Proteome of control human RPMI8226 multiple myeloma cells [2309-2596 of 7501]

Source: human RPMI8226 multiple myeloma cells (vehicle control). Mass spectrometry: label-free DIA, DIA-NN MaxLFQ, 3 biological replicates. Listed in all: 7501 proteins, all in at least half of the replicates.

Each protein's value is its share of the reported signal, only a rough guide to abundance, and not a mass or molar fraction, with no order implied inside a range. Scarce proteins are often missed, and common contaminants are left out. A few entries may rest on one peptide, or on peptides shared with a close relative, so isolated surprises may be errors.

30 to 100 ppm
Iron-sulfur clusters transporter ABCB7, mitochondrial (ABCB7) [O75027]; sn-1-specific diacylglycerol lipase ABHD11 (ABHD11) [Q8NFV4]; Abl interactor 1 (ABI1) [Q8IZP0]; Lysosomal acid phosphatase (ACP2) [P11117]; Beta-centractin (ACTR1B) [P42025]; ATPase family gene 2 protein homolog B (AFG2B) [Q9BVQ7]; 1-acyl-sn-glycerol-3-phosphate acyltransferase gamma (AGPAT3) [Q9NRZ7]; S-adenosylhomocysteine hydrolase-like protein 1 (AHCYL1) [O43865]; A-kinase anchor protein 8 (AKAP8) [O43823]; Alpha-1,3/1,6-mannosyltransferase ALG2 (ALG2) [Q9H553]; Serine/threonine-protein phosphatase 6 regulatory ankyrin repeat subunit B (ANKRD44) [Q8N8A2].
AP-1 complex subunit sigma-2 (AP1S2) [P56377]; Amyloid beta A4 precursor protein-binding family B member 1-interacting protein (APBB1IP) [Q7Z5R6]; Serine/threonine-protein kinase A-Raf (ARAF) [P10398]; ADP-ribosylation factor GTPase-activating protein 3 (ARFGAP3) [Q9NP61]; AT-rich interactive domain-containing protein 3A (ARID3A) [Q99856]; Set1/Ash2 histone methyltransferase complex subunit ASH2 (ASH2L) [Q9UBL3]; Argininosuccinate lyase (ASL) [P04424]; Tether containing UBX domain for GLUT4 (ASPSCR1) [Q9BZE9]; Cysteine protease ATG4B (ATG4B) [Q9Y4P1]; Butyrophilin subfamily 3 member A3 (BTN3A3) [O00478]; 18S rRNA (guanine-N(7))-methyltransferase (BUD23) [O43709].
UPF0696 protein C11orf68 (C11orf68) [Q9H3H3]; Splicing factor C9orf78 (C9orf78) [Q9NZ63]; Capping protein, Arp2/3 and myosin-I linker protein 2 (CARMIL2) [Q6F5E8]; Caspase-10 (CASP10) [Q92851]; Coiled-coil domain-containing protein 88B (CCDC88B) [A6NC98]; Leukocyte antigen CD37 (CD37) [P11049]; Cell division cycle protein 16 homolog (CDC16) [Q13042]; Borealin (CDCA8) [Q53HL2]; Cyclin-dependent kinase 2 (CDK2) [P24941]; Chromodomain Y-like protein (CDYL) [Q9Y232]; Cilia- and flagella-associated protein 20 (CFAP20) [Q9Y6A4].
MICOS complex subunit MIC25 (CHCHD6) [Q9BRQ6]; Chromodomain-helicase-DNA-binding protein 1 (CHD1) [O14646]; Claudin-3 (CLDN3) [O15551]; C-type lectin domain family 2 member B (CLEC2B) [Q92478]; Putative lipid scramblase CLPTM1 (CLPTM1) [O96005]; Clustered mitochondria protein homolog (CLUH) [O75153]; COX assembly mitochondrial protein 2 homolog (CMC2) [Q9NRP2]; CCR4-NOT transcription complex subunit 3 (CNOT3) [O75175]; Contactin-associated protein-like 4 (CNTNAP4) [Q9C0A0]; Procollagen galactosyltransferase 1 (COLGALT1) [Q8NBJ5]; COP9 signalosome complex subunit 7b (COPS7B) [Q9H9Q2].
Cytochrome c oxidase subunit 6A1, mitochondrial (COX6A1) [P12074]; Carboxypeptidase D (CPD) [O75976]; Crk-like protein (CRKL) [P46109]; Quinone oxidoreductase (CRYZ) [Q08257]; Cleavage stimulation factor subunit 1 (CSTF1) [Q05048]; Beta-catenin-like protein 1 (CTNNBL1) [Q8WYA6]; Copper homeostasis protein cutC homolog (CUTC) [Q9NTM9]; CWF19-like protein 1 (CWF19L1) [Q69YN2]; Cytochrome b-245 light chain (CYBA) [P13498]; Dual adapter for phosphotyrosine and 3-phosphotyrosine and 3-phosphoinositide (DAPP1) [Q9UN19]; Dynactin subunit 2 (DCTN2) [Q13561].
Dynactin subunit 3 (DCTN3) [O75935]; Dynactin subunit 4 (DCTN4) [Q9UJW0]; ATP-dependent DNA helicase DDX31 (DDX31) [Q9H8H2]; Probable ATP-dependent RNA helicase DDX52 (DDX52) [Q9Y2R4]; ATP-dependent RNA helicase DDX54 (DDX54) [Q8TDD1]; ATP-dependent RNA helicase DHX30 (DHX30) [Q7L2E3]; Endoribonuclease Dicer (DICER1) [Q9UPY3]; DnaJ homolog subfamily B member 6 (DNAJB6) [O75190]; DnaJ homolog subfamily C member 10 (DNAJC10) [Q8IXB1]; Deoxynucleotidyltransferase terminal-interacting protein 2 (DNTTIP2) [Q5QJE6]; Dedicator of cytokinesis protein 10 (DOCK10) [Q96BY6].
ER membrane protein complex subunit 4 (EMC4) [Q5J8M3]; Beta-enolase (ENO3) [P13929]; Epsin-1 (EPN1) [Q9Y6I3]; Endoplasmic reticulum lectin 1 (ERLEC1) [Q96DZ1]; Erlin-1 (ERLIN1) [O75477]; Electron transfer flavoprotein-ubiquinone oxidoreductase, mitochondrial (ETFDH) [Q16134]; Exosome complex component CSL4 (EXOSC1) [Q9Y3B2]; Exosome complex component 10 (EXOSC10) [Q01780]; Protein FAM136A (FAM136A) [Q96C01]; Fanconi anemia group I protein (FANCI) [Q9NVI1]; Alpha-ketoglutarate-dependent dioxygenase FTO (FTO) [Q9C0B1].
Tissue alpha-L-fucosidase (FUCA1) [P04066]; Galactokinase (GALK1) [P51570]; Polypeptide N-acetylgalactosaminyltransferase 2 (GALNT2) [Q10471]; Mannose-1-phosphate guanylyltransferase regulatory subunit alpha (GMPPA) [Q96IJ6]; Golgi phosphoprotein 3 (GOLPH3) [Q9H4A6]; Glycerol-3-phosphate dehydrogenase [NAD(+)], cytoplasmic (GPD1) [P21695]; COP9 signalosome complex subunit 1 (GPS1) [Q13098]; Beta-adrenergic receptor kinase 1 (GRK2) [P25098]; G-rich sequence factor 1 (GRSF1) [Q12849]; Transcription initiation factor IIB (GTF2B) [Q00403]; Beta-glucuronidase (GUSB) [P08236].
Glycogen [starch] synthase, muscle (GYS1) [P13807]; Glycogen [starch] synthase, liver (GYS2) [P54840]; Histone H2A type 1-B/E (H2AC4/H2AC25/H2AC6) [P04908]; Haloacid dehalogenase-like hydrolase domain-containing protein 2 (HDHD2) [Q9H0R4]; HLA class II histocompatibility antigen, DP beta 1 chain (HLA-DPB1) [P04440]; Heterogeneous nuclear ribonucleoprotein L-like (HNRNPLL) [Q8WVV9]; 3-keto-steroid reductase/17-beta-hydroxysteroid dehydrogenase 7 (HSD17B7) [P56937]; Heat shock 70 kDa protein 4L (HSPA4L) [O95757]; Huntingtin-interacting protein K (HYPK) [Q9NX55]; Interferon-induced 35 kDa protein (IFI35) [P80217]; Integrin-linked kinase-associated serine/threonine phosphatase 2C (ILKAP) [Q9H0C8].
Integrator complex subunit 13 (INTS13) [Q9NVM9]; Importin-11 (IPO11) [Q9UI26]; Iron-sulfur cluster assembly 2 homolog, mitochondrial (ISCA2) [Q86U28]; Protein IWS1 homolog (IWS1) [Q96ST2]; Kinesin-like protein KIF11 (KIF11) [P52732]; Kinesin-1 heavy chain (KIF5B) [P33176]; KRR1 small subunit processome component homolog (KRR1) [Q13601]; Ragulator complex protein LAMTOR1 (LAMTOR1) [Q6IAA8]; La-related protein 7 (LARP7) [Q4G0J3]; Leucine--tRNA ligase, mitochondrial (LARS2) [Q15031]; Lysocardiolipin acyltransferase 1 (LCLAT1) [Q6UWP7].
RNA polymerase-associated protein LEO1 (LEO1) [Q8WVC0]; Leucine-rich repeat-containing protein 57 (LRRC57) [Q8N9N7]; Large subunit GTPase 1 homolog (LSG1) [Q9H089]; U6 snRNA-associated Sm-like protein LSm1 (LSM1) [O15116]; E3 ubiquitin-protein ligase listerin (LTN1) [O94822]; Lysophospholipase-like protein 1 (LYPLAL1) [Q5VWZ2]; Mitotic spindle assembly checkpoint protein MAD1 (MAD1L1) [Q9Y6D9]; Mitogen-activated protein kinase 14 (MAPK14) [Q16539]; Methylmalonyl-CoA epimerase, mitochondrial (MCEE) [Q96PE7]; Mini-chromosome maintenance complex-binding protein (MCMBP) [Q9BTE3]; 7SK snRNA methylphosphate capping enzyme (MEPCE) [Q7L2J0].
N(6)-adenosine-methyltransferase catalytic subunit METTL3 (METTL3) [Q86U44]; Mitochondrial fission factor (MFF) [Q9GZY8]; Mixed lineage kinase domain-like protein (MLKL) [Q8NB16]; Corrinoid adenosyltransferase MMAB (MMAB) [Q96EY8]; Methylmalonyl-CoA mutase, mitochondrial (MMUT) [P22033]; MOB kinase activator 3A (MOB3A) [Q96BX8]; Mitochondrial pyruvate carrier 2 (MPC2) [O95563]; Large ribosomal subunit protein uL10m (MRPL10) [Q7Z7H8]; Large ribosomal subunit protein uL2m (MRPL2) [Q5T653]; Large ribosomal subunit protein uL23m (MRPL23) [Q16540]; Large ribosomal subunit protein mL40 (MRPL40) [Q9NQ50].
Large ribosomal subunit protein mL44 (MRPL44) [Q9H9J2]; Small ribosomal subunit protein uS2m (MRPS2) [Q9Y399]; Small ribosomal subunit protein mS33 (MRPS33) [Q9Y291]; Small ribosomal subunit protein mS34 (MRPS34) [P82930]; Ribosome-recycling factor, mitochondrial (MRRF) [Q96E11]; Methylsterol monooxygenase 1 (MSMO1) [Q15800]; NADH-ubiquinone oxidoreductase chain 2 (MT-ND2) [P03891]; Unconventional myosin-Ic (MYO1C) [O00159]; N-alpha-acetyltransferase 20 (NAA20) [P61599]; Condensin complex subunit 3 (NCAPG) [Q9BPX3]; Nuclear cap-binding protein subunit 2 (NCBP2) [P52298].
SH2/SH3 adapter protein NCK1 (NCK1) [P16333]; Nuclear receptor coactivator 5 (NCOA5) [Q9HCD5]; Negative elongation factor B (NELFB) [Q8WX92]; Transcriptional repressor NF-X1 (NFX1) [Q12986]; Protein NipSnap homolog 3A (NIPSNAP3A) [Q9UFN0]; NF-kappa-B-repressing factor (NKRF) [O15226]; 60S ribosomal export protein NMD3 (NMD3) [Q96D46]; NmrA-like family domain-containing protein 1 (NMRAL1) [Q9HBL8]; Nitric oxide-associated protein 1 (NOA1) [Q8NC60]; NPC intracellular cholesterol transporter 2 (NPC2) [P61916]; Nurim (NRM) [Q8IXM6].
Cytosolic purine 5'-nucleotidase (NT5C2) [P49902]; Cytosolic 5'-nucleotidase 3A (NT5C3A) [Q9H0P0]; U8 snoRNA-decapping enzyme (NUDT16) [Q96DE0]; Nucleoporin Nup37 (NUP37) [Q8NFH4]; Nucleoporin Nup43 (NUP43) [Q8NFH3]; Nucleoporin p58/p45 (NUP58) [Q9BVL2]; Protein OS-9 (OS9) [Q13438]; Oxysterol-binding protein-related protein 8 (OSBPL8) [Q9BZF1]; Oxysterol-binding protein-related protein 9 (OSBPL9) [Q96SU4]; Protein kinase C and casein kinase substrate in neurons protein 2 (PACSIN2) [Q9UNF0]; RNA polymerase II-associated factor 1 homolog (PAF1) [Q8N7H5].
Protein mono-ADP-ribosyltransferase PARP10 (PARP10) [Q53GL7]; Ethanolamine-phosphate cytidylyltransferase (PCYT2) [Q99447]; Retinal rod rhodopsin-sensitive cGMP 3',5'-cyclic phosphodiesterase subunit delta (PDE6D) [O43924]; Pyruvate dehydrogenase phosphatase regulatory subunit, mitochondrial (PDPR) [Q8NCN5]; Sister chromatid cohesion protein PDS5 homolog A (PDS5A) [Q29RF7]; Pyridoxal-dependent decarboxylase domain-containing protein 1 (PDXDC1) [Q6P996]; Proline-, glutamic acid- and leucine-rich protein 1 (PELP1) [Q8IZL8]; Peroxisomal membrane protein 11B (PEX11B) [O96011]; Phosphoglucomutase-like protein 5 (PGM5) [Q15124]; PHD finger-like domain-containing protein 5A (PHF5A) [Q7RTV0]; Phosphatidylinositol-binding clathrin assembly protein (PICALM) [Q13492].
GPI-anchor transamidase (PIGK) [Q92643]; GPI-anchor transamidase component PIGT (PIGT) [Q969N2]; Plakophilin-2 (PKP2) [Q99959]; 5'-3' exonuclease PLD4 (PLD4) [Q96BZ4]; Pyridoxine-5'-phosphate oxidase (PNPO) [Q9NVS9]; DNA-directed RNA polymerase II subunit RPB3 (POLR2C) [P19387]; Ribonucleases P/MRP protein subunit POP1 (POP1) [Q99575]; Peptidyl-prolyl cis-trans isomerase E (PPIE) [Q9UNP9]; Protoporphyrinogen oxidase (PPOX) [P50336]; Serine/threonine-protein phosphatase 2A 56 kDa regulatory subunit delta isoform (PPP2R5D) [Q14738]; Serine/threonine-protein kinase D3 (PRKD3) [O94806].
Proteasome subunit beta type-5 (PSMB5) [P28074]; Small ribosomal subunit protein mS39 (PTCD3) [Q96EY7]; Phosphatidylserine synthase 1 (PTDSS1) [P48651]; Parathymosin (PTMS) [P20962]; Tyrosine-protein phosphatase non-receptor type 6 (PTPN6) [P29350]; Pumilio homolog 3 (PUM3) [Q15397]; Rab3 GTPase-activating protein catalytic subunit (RAB3GAP1) [Q15042]; Ras-related protein Rab-5B (RAB5B) [P61020]; Ras-related protein Rab-8A (RAB8A) [P61006]; Serine hydrolase RBBP9 (RBBP9) [O75884]; RNA-binding protein 26 (RBM26) [Q5T8P6].
RNA-binding protein 27 (RBM27) [Q9P2N5]; REST corepressor 3 (RCOR3) [Q9P2K3]; Regulator of microtubule dynamics protein 1 (RMDN1) [Q96DB5]; Ribonuclease H2 subunit B (RNASEH2B) [Q5TBB1]; Ribonuclease H2 subunit C (RNASEH2C) [Q8TDP1]; Ribonuclease T2 (RNASET2) [O00584]; Large ribosomal subunit protein eL34 (RPL34) [P49207]; RNA polymerase-associated protein RTF1 homolog (RTF1) [Q92541]; RWD domain-containing protein 1 (RWDD1) [Q9H446]; RWD domain-containing protein 4 (RWDD4) [Q6NW29]; SAP30-binding protein (SAP30BP) [Q9UHR5].
Sex comb on midleg-like protein 2 (SCML2) [Q9UQR0]; Syntenin-1 (SDCBP) [O00560]; Stromal cell-derived factor 2-like protein 1 (SDF2L1) [Q9HCN8]; Serine dehydratase-like (SDSL) [Q96GA7]; Nucleoporin SEH1 (SEH1L) [Q96EE3]; Selenoprotein F (SELENOF) [O60613]; Septin-8 (SEPTIN8) [Q92599]; SHC-transforming protein 1 (SHC1) [P29353]; Sedoheptulokinase (SHPK) [Q9UHJ6]; NAD-dependent protein deacylase sirtuin-6 (SIRT6) [Q8N6T7]; Long-chain fatty acid transport protein 4 (SLC27A4) [Q6P1M0].
Proton-coupled zinc antiporter SLC30A1 (SLC30A1) [Q9Y6M5]; Solute carrier family 35 member B1 (SLC35B1) [P78383]; SWI/SNF-related matrix-associated actin-dependent regulator of chromatin subfamily A member 2 (SMARCA2) [P51531]; Survival motor neuron protein (SMN1) [Q16637]; Survival of motor neuron-related-splicing factor 30 (SMNDC1) [O75940]; Smoothelin (SMTN) [P53814]; Synaptosomal-associated protein 23 (SNAP23) [O00161]; Sorting nexin-2 (SNX2) [O60749]; Sterol O-acyltransferase 1 (SOAT1) [P35610]; SRSF protein kinase 1 (SRPK1) [Q96SB4]; Serine/arginine-rich splicing factor 4 (SRSF4) [Q08170].
RNA polymerase II subunit A C-terminal domain phosphatase SSU72 (SSU72) [Q9NP77]; Double-stranded RNA-binding protein Staufen homolog 1 (STAU1) [O95793]; Serine/threonine-protein kinase 4 (STK4) [Q13043]; Striatin (STRN) [O43815]; Syntaxin-7 (STX7) [O15400]; Syntaxin-binding protein 3 (STXBP3) [O00186]; Sin3 histone deacetylase corepressor complex component SDS3 (SUDS3) [Q9H7L9]; Transcription elongation factor SPT4 (SUPT4H1) [P63272]; Symplekin (SYMPK) [Q92797]; Nesprin-2 (SYNE2) [Q8WXH0]; Nesprin-3 (SYNE3) [Q6ZMZ3].
Synaptotagmin-like protein 1 (SYTL1) [Q8IYJ3]; Antigen peptide transporter 2 (TAP2) [Q03519]; TBC1 domain family member 15 (TBC1D15) [Q8TC07]; TBC1 domain family member 23 (TBC1D23) [Q9NUY8]; Telomeric repeat-binding factor 2 (TERF2) [Q15554]; Probable tRNA(His) guanylyltransferase (THG1L) [Q9NWX6]; THO complex subunit 7 (THOC7) [Q6I9Y2]; Mitochondrial import inner membrane translocase subunit TIM50 (TIMM50) [Q3ZCQ8]; Transducin-like enhancer protein 3 (TLE3) [Q04726]; Transmembrane protein 11, mitochondrial (TMEM11) [P17152]; Transmembrane protein 126A (TMEM126A) [Q9H061].
Transportin-3 (TNPO3) [Q9Y5L0]; Target of EGR1 protein 1 (TOE1) [Q96GM8]; Torsin-1A (TOR1A) [O14656]; Torsin-1A-interacting protein 2 (TOR1AIP2) [Q8NFQ8]; TP53-binding protein 1 (TP53BP1) [Q12888]; Targeting protein for Xklp2 (TPX2) [Q9ULW0]; CCA tRNA nucleotidyltransferase 1, mitochondrial (TRNT1) [Q96Q11]; Transformation/transcription domain-associated protein (TRRAP) [Q9Y4A5]; Translocator protein (TSPO) [P30536]; Tetratricopeptide repeat protein 9C (TTC9C) [Q8N5M4]; Tubulin alpha-8 chain (TUBA8) [Q9NY65].
UDP-N-acetylhexosamine pyrophosphorylase-like protein 1 (UAP1L1) [Q3KQV9]; Ubiquitin-conjugating enzyme E2 A (UBE2A) [P49459]; Ubiquitin-conjugating enzyme E2 H (UBE2H) [P62256]; Ubiquitin-like protein 5 (UBL5) [Q9BZL1]; Ubiquilin-1 (UBQLN1) [Q9UMX0]; UBX domain-containing protein 4 (UBXN4) [Q92575]; UDP-glucose 6-dehydrogenase (UGDH) [O60701]; Ubiquitin carboxyl-terminal hydrolase 11 (USP11) [P51784]; Ubiquitin carboxyl-terminal hydrolase 3 (USP3) [Q9Y6I4]; Ubiquitin carboxyl-terminal hydrolase 48 (USP48) [Q86UV5]; U3 small nucleolar RNA-associated protein 18 homolog (UTP18) [Q9Y5J1].
Something about silencing protein 10 (UTP3) [Q9NQZ2]; Protein VAC14 homolog (VAC14) [Q08AM6]; Vesicle-associated membrane protein 3 (VAMP3) [Q15836]; Serine/threonine-protein kinase VRK3 (VRK3) [Q8IV63]; pre-mRNA 3' end processing protein WDR33 (WDR33) [Q9C0J8]; tRNA (guanine-N(7)-)-methyltransferase non-catalytic subunit WDR4 (WDR4) [P57081]; WD repeat-containing protein 74 (WDR74) [Q6RFH5]; WD repeat-containing protein 82 (WDR82) [Q6UXN9]; WD repeat domain phosphoinositide-interacting protein 2 (WIPI2) [Q9Y4P8]; Protein YIPF3 (YIPF3) [Q9GZM5]; ATP-dependent zinc metalloprotease YME1L1 (YME1L1) [Q96TA2].
E3 ubiquitin-protein ligase ZNF598 (ZNF598) [Q86UK7]; Zinc-regulated GTPase metalloprotein activator 1B (ZNG1B) [Q8IUF1].